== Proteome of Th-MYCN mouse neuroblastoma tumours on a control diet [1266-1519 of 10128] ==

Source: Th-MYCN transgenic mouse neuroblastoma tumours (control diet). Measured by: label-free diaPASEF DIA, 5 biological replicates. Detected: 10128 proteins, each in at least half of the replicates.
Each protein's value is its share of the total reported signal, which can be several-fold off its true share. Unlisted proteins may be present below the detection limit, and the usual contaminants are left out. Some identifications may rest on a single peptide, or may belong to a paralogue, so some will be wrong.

Rank	Gene	Protein	Amount (ppm)
1266	Elp2	Elongator complex protein 2	99
1267	Nans	N-acetylneuraminate-9-phosphate synthase	99
1268	Dnajc7	DnaJ homolog subfamily C member 7	99
1269	Cbr1	Carbonyl reductase [NADPH] 1	99
1270	Zc3h15	Zinc finger CCCH domain-containing protein 15	99
1271	Nucb1	Nucleobindin-1	99
1272	Plec	Plectin	99
1273	Mapre2	Microtubule-associated protein RP/EB family member 2	99
1274	Dnm1l	Dynamin-1-like protein	99
1275	Dis3	Exosome complex exonuclease RRP44	98
1276	Ppp4c	Serine/threonine-protein phosphatase 4 catalytic subunit	98
1277	Tmsb4x	Thymosin beta-4	98
1278	Serpinf2	Alpha-2-antiplasmin	98
1279	Vapb	Vesicle-associated membrane protein-associated protein B	98
1280	Lamc1	Laminin subunit gamma-1	98
1281	Irf2bp1	Interferon regulatory factor 2-binding protein 1	98
1282	Lasp1	LIM and SH3 domain protein 1	97
1283	Tsr1	Pre-rRNA-processing protein TSR1 homolog	97
1284	Pmm2	Phosphomannomutase 2	97
1285	Mcc	Mutated in colorectal cancers	97
1286	Plch1	1-phosphatidylinositol 4,5-bisphosphate phosphodiesterase eta-1	97
1287	Pum3	Pumilio homolog 3	97
1288	Arf4	ADP-ribosylation factor 4	97
1289	Ap2s1	AP-2 complex subunit sigma	97
1290	Drg2	Developmentally-regulated GTP-binding protein 2	97
1291	Col4a2	Collagen alpha-2(IV) chain	96
1292	Prpsap2	Phosphoribosyl pyrophosphate synthase-associated protein 2	96
1293	Rbm25	RNA-binding protein 25	96
1294	Snap25	Synaptosomal-associated protein 25	96
1295	Ap3d1	AP-3 complex subunit delta-1	96
1296	Ric1	Guanine nucleotide exchange factor subunit RIC1	96
1297	Chd3	Chromodomain helicase DNA binding protein 3	96
1298	Glrx	Glutaredoxin-1	96
1299	Pafah1b3	Platelet-activating factor acetylhydrolase IB subunit alpha1	96
1300	Gnao1	Guanine nucleotide-binding protein G(o) subunit alpha	96
1301	Acsl5	Long-chain-fatty-acid--CoA ligase 5	96
1302	Mki67	Proliferation marker protein Ki-67	96
1303	Fen1	Flap endonuclease 1	95
1304	Tuba3a	Tubulin alpha-3 chain	95
1305	Uchl3	Ubiquitin carboxyl-terminal hydrolase isozyme L3	95
1306	Stub1	E3 ubiquitin-protein ligase CHIP	95
1307	Pgp	Glycerol-3-phosphate phosphatase	95
1308	Ap1m1	AP-1 complex subunit mu-1	95
1309	Dnmt3a	DNA (cytosine-5)-methyltransferase 3A	95
1310	Gap43	Neuromodulin	95
1311	Tcerg1	Transcription elongation regulator 1	95
1312	Ciapin1	Anamorsin	95
1313	Prxl2a	Peroxiredoxin-like 2A	95
1314	Sec22b	Vesicle-trafficking protein SEC22b	95
1315	Tnpo3	Transportin-3	95
1316	Sf3b6	Splicing factor 3B subunit 6	95
1317	Alyref	THO complex subunit 4	95
1318	Eif2b3	Translation initiation factor eIF2B subunit gamma	94
1319	Luc7l2	Putative RNA-binding protein Luc7-like 2	94
1320	Cdc5l	Cell division cycle 5-like protein	94
1321	Uso1	General vesicular transport factor p115	94
1322	Sbds	Ribosome maturation protein SBDS	94
1323	Rpf2	Ribosome production factor 2 homolog	94
1324	Ddah2	Putative hydrolase DDAH2	94
1325	Pycr2	Pyrroline-5-carboxylate reductase 2	94
1326	Hmga1	High mobility group protein HMG-I/HMG-Y	94
1327	Pds5b	Sister chromatid cohesion protein PDS5 homolog B	94
1328	Lta4h	Leukotriene A-4 hydrolase	94
1329	Acad9	Complex I assembly factor ACAD9, mitochondrial	94
1330	Smc3	Structural maintenance of chromosomes protein 3	94
1331	Coro1b	Coronin-1B	93
1332	Tmed9	Transmembrane emp24 domain-containing protein 9	93
1333	Rrbp1	Ribosome-binding protein 1	93
1334	Map1s	Microtubule-associated protein 1S	93
1335	Srp14	Signal recognition particle 14 kDa protein	93
1336	F2	Prothrombin	93
1337	Snx3		93
1338	Csnk1a1	Casein kinase I isoform alpha	93
1339	Cadm1	Cell adhesion molecule 1	93
1340	Arpc5l	Actin-related protein 2/3 complex subunit 5-like protein	93
1341	Slc25a20	Mitochondrial carnitine/acylcarnitine carrier protein	93
1342	Tbl3	Transducin beta-like protein 3	93
1343	Nckap1	Nck-associated protein 1	93
1344	Clic1	Chloride intracellular channel protein 1	92
1345	Smarcd1	SWI/SNF-related matrix-associated actin-dependent regulator of chromatin subfamily D member 1	92
1346	Rpl7l1	Large ribosomal subunit protein uL30-like 1	92
1347	Esd	S-formylglutathione hydrolase	92
1348	Ap1g1	AP-1 complex subunit gamma-1	92
1349	Fetub	Fetuin-B	92
1350	Lsm4	U6 snRNA-associated Sm-like protein LSm4	92
1351	Hnrnpll	Heterogeneous nuclear ribonucleoprotein L-like	92
1352	Heatr3	HEAT repeat-containing protein 3	92
1353	Kif1a	plus-end-directed kinesin ATPase	91
1354	Jpt2	Jupiter microtubule associated homolog 2	91
1355	Map2	Microtubule-associated protein	91
1356	Cops3	COP9 signalosome complex subunit 3	91
1357	Gatd3	Glutamine amidotransferase-like class 1 domain-containing protein 3, mitochondrial	91
1358	Tm9sf4	Transmembrane 9 superfamily member 4	91
1359	Hm13	Signal peptide peptidase	91
1360	Crkl	Crk-like protein	91
1361	Lrrc40	Leucine-rich repeat-containing protein 40	91
1362	Larp4	La-related protein 4	91
1363	Fcer1g	High affinity immunoglobulin epsilon receptor subunit gamma	91
1364	Rrp12	RRP12-like protein	91
1365	Mtrex	Exosome RNA helicase MTR4	91
1366	Vps4b	Vacuolar protein sorting-associated protein 4B	91
1367	Noc2l	NOC2 like nucleolar associated transcriptional repressor	91
1368	Trnt1	CCA tRNA nucleotidyltransferase 1, mitochondrial	90
1369	Wdr36	WD repeat domain 36	90
1370	Add1	Alpha-adducin	90
1371	Mab21l2	Protein mab-21-like 2	90
1372	Acsl1	Long-chain-fatty-acid--CoA ligase 1	90
1373	Arf6	ADP-ribosylation factor 6	90
1374	Sbno1	Protein strawberry notch homolog 1	90
1375	Nat10	RNA cytidine acetyltransferase	90
1376	Cfh	Complement factor H	90
1377	Psmb7	Proteasome subunit beta type-7	90
1378	Ldb3	LIM domain-binding protein 3	90
1379	H2-D1	H-2 class I histocompatibility antigen, D-B alpha chain	90
1380	Rpa3	Replication protein A 14 kDa subunit	89
1381	Tmem14c	Transmembrane protein 14C	89
1382	Ndufb3	NADH dehydrogenase [ubiquinone] 1 beta subcomplex subunit 3	89
1383	Ipo9	Importin-9	89
1384	Nit2	Omega-amidase NIT2	89
1385	Nt5c	5'(3')-deoxyribonucleotidase, cytosolic type	89
1386	Ndufc2	NADH dehydrogenase [ubiquinone] 1 subunit C2	89
1387	Srp72	Signal recognition particle subunit SRP72	88
1388	Bola2	BolA-like protein 2	88
1389	Cacna2d1	Voltage-dependent calcium channel subunit alpha-2/delta-1	88
1390	Cpsf1	Cleavage and polyadenylation specificity factor subunit 1	88
1391	Pgm1	Phosphoglucomutase-1	88
1392	Picalm	Phosphatidylinositol-binding clathrin assembly protein	88
1393	Atp5mj	ATP synthase F(0) complex subunit j, mitochondrial	88
1394	Snx6	Sorting nexin-6	88
1395	Pgrmc2	Membrane-associated progesterone receptor component 2	88
1396	Gnl3	Guanine nucleotide-binding protein-like 3	88
1397	Msh2	DNA mismatch repair protein Msh2	88
1398	Pgrmc1	Membrane-associated progesterone receptor component 1	88
1399	Timm44	Mitochondrial import inner membrane translocase subunit TIM44	87
1400	Dus3l	tRNA-dihydrouridine(47) synthase [NAD(P)(+)]	87
1401	Prpf40a	Pre-mRNA-processing factor 40 homolog A	87
1402	Pitrm1	Presequence protease, mitochondrial	87
1403	Snrpf	Small nuclear ribonucleoprotein F	87
1404	Gtf2b	Transcription initiation factor IIB	87
1405	Hmbs	Porphobilinogen deaminase	87
1406	Tmed4	Transmembrane emp24 domain-containing protein 4	87
1407	Col1a1	Collagen alpha-1(I) chain	87
1408	Cyrib	CYFIP-related Rac1 interactor B	87
1409	Rwdd1	RWD domain-containing protein 1	87
1410	Por	NADPH--cytochrome P450 reductase	87
1411	Nudcd3	NudC domain-containing protein 3	86
1412	Cyb5a	Cytochrome b5	86
1413	Afm	Afamin	86
1414	Ndufs7	NADH dehydrogenase [ubiquinone] iron-sulfur protein 7, mitochondrial	86
1415	Rnf213	E3 ubiquitin-protein ligase RNF213	86
1416	Arl8b	ADP-ribosylation factor-like protein 8B	86
1417	Ndrg3	Protein NDRG3	86
1418	Nup160	Nuclear pore complex protein Nup160	86
1419	Rtl1	Retrotransposon-like protein 1	85
1420	Ube2c	Ubiquitin-conjugating enzyme E2 C	85
1421	Akap12	A-kinase anchor protein 12	85
1422	Prpf3	U4/U6 small nuclear ribonucleoprotein Prp3	85
1423	Enoph1	Enolase-phosphatase E1	85
1424	Hcfc1	Host cell factor 1	85
1425	Lgmn	Legumain	85
1426	Snrpd3	Small nuclear ribonucleoprotein Sm D3	85
1427	Sumo1	Small ubiquitin-related modifier 1	85
1428	Ythdf3	YTH domain-containing family protein 3	85
1429	Ckap4	Cytoskeleton-associated protein 4	85
1430	Bysl	Bystin	85
1431	Pfkm	ATP-dependent 6-phosphofructokinase, muscle type	85
1432	Hk2	Hexokinase-2	85
1433	Paip1	Polyadenylate-binding protein-interacting protein 1	85
1434	Zpr1	Zinc finger protein ZPR1	84
1435	Col14a1	Collagen alpha-1(XIV) chain	84
1436	Pigt	GPI-anchor transamidase component PIGT	84
1437	Nid2	Nidogen-2	84
1438	Pcyox1l	Prenylcysteine oxidase 1-like	84
1439	Prpf4	U4/U6 small nuclear ribonucleoprotein Prp4	84
1440	Eif2b4	Translation initiation factor eIF2B subunit delta	84
1441	Faf1	FAS-associated factor 1	84
1442	Mcts1	Malignant T-cell-amplified sequence 1	84
1443	Hat1	Histone acetyltransferase type B catalytic subunit	84
1444	Cirbp	Cold-inducible RNA-binding protein	84
1445	Camk2b	calcium/calmodulin-dependent protein kinase	84
1446	Usp15	Ubiquitin carboxyl-terminal hydrolase 15	84
1447	Spr	Sepiapterin reductase	83
1448	Usp7	Ubiquitin carboxyl-terminal hydrolase 7	83
1449	Pcx	Pyruvate carboxylase	83
1450	Mob4	MOB-like protein phocein	83
1451	Cdc23	Cell division cycle protein 23 homolog	83
1452	Acy1	Aminoacylase-1	83
1453	Rfc3	Replication factor C subunit 3	83
1454	Sdhc	Succinate dehydrogenase cytochrome b560 subunit, mitochondrial	83
1455	Cul1	Cullin-1	83
1456	Eif2a	Eukaryotic translation initiation factor 2A	83
1457	Rad23a	UV excision repair protein RAD23 homolog A	83
1458	Hspb1	Heat shock protein beta-1	83
1459	Tln2	Talin 2	83
1460	Rheb	GTP-binding protein Rheb	82
1461	Dimt1	Dimethyladenosine transferase	82
1462	Arpp19	cAMP-regulated phosphoprotein 19	82
1463	Arf5	ADP-ribosylation factor 5	82
1464	Aqp1	Aquaporin-1	82
1465	Eef1e1	Eukaryotic translation elongation factor 1 epsilon-1	82
1466	Tcof1	Treacle ribosome biogenesis factor 1	82
1467	Anapc1	Anaphase-promoting complex subunit 1	82
1468	Hacd3	Very-long-chain (3R)-3-hydroxyacyl-CoA dehydratase 3	82
1469	RtcA	RNA 3'-terminal phosphate cyclase	82
1470	Ostf1	Osteoclast-stimulating factor 1	82
1471	Mrpl39	Large ribosomal subunit protein mL39	82
1472	Rab27a	Ras-related protein Rab-27A	81
1473	Copg2	Coatomer subunit gamma-2	81
1474	Ncapg	Non-SMC condensin I complex, subunit G	81
1475	Ubl4a	Ubiquitin-like protein 4A	81
1476	Syne2	Nesprin-2	81
1477	Add2	Beta-adducin	81
1478	Rrp1	Ribosomal RNA processing protein 1 homolog A	81
1479	Eci1	Enoyl-CoA delta isomerase 1, mitochondrial	81
1480	Wdr82	WD repeat-containing protein 82	81
1481	Sarm1	NAD(+) hydrolase SARM1	81
1482	Oga	Protein O-GlcNAcase	81
1483	Cul5	Cullin-5	81
1484	Scpep1	Retinoid-inducible serine carboxypeptidase	81
1485	Samhd1	Deoxynucleoside triphosphate triphosphohydrolase SAMHD1	81
1486	Selenoh	Selenoprotein H	81
1487	Emc8	ER membrane protein complex subunit 8	80
1488	Gm21992	RNA-binding protein 14	80
1489	Rhoc	Rho-related GTP-binding protein RhoC	80
1490	Mcmbp	Mini-chromosome maintenance complex-binding protein	80
1491	Pin1rt1	Peptidyl-prolyl cis-trans isomerase	80
1492	Pik3c2a	Phosphatidylinositol 4-phosphate 3-kinase C2 domain-containing subunit alpha	80
1493	Lamp2	Lysosome-associated membrane glycoprotein 2	80
1494	Isg15	Ubiquitin-like protein ISG15	80
1495	Snx5	Sorting nexin-5	80
1496	Mybpc2	Myosin-binding protein C, fast-type	80
1497	Capg	Macrophage-capping protein	80
1498	Utp3	Something about silencing protein 10	80
1499	Dazap1	DAZ-associated protein 1	80
1500	Arhgap1	Rho GTPase-activating protein 1	80
1501	Fbxo28	F-box only protein 28	80
1502	Arl6ip5	PRA1 family protein 3	79
1503	Pnn	Pinin	79
1504	Serpinb6	Serpin B6	79
1505	Hmox2	Heme oxygenase 2	79
1506	Edf1	Endothelial differentiation-related factor 1	79
1507	Atp1b1	Sodium/potassium-transporting ATPase subunit beta-1	79
1508	Gls	Glutaminase kidney isoform, mitochondrial	79
1509	Mest	Mesoderm-specific transcript protein	79
1510	Cd36	Platelet glycoprotein 4	79
1511	Psme4	Proteasome activator complex subunit 4	79
1512	Snx2	Sorting nexin-2	79
1513	Nfrkb	Nuclear factor related to kappa-B-binding protein	78
1514	Vps26a	Vacuolar protein sorting-associated protein 26A	78
1515	Cops4	COP9 signalosome complex subunit 4	78
1516	Naxd	ATP-dependent (S)-NAD(P)H-hydrate dehydratase	78
1517	Septin5	Septin-5	78
1518	Dclk2	Serine/threonine-protein kinase DCLK2	78
1519	Nid1	Nidogen-1	78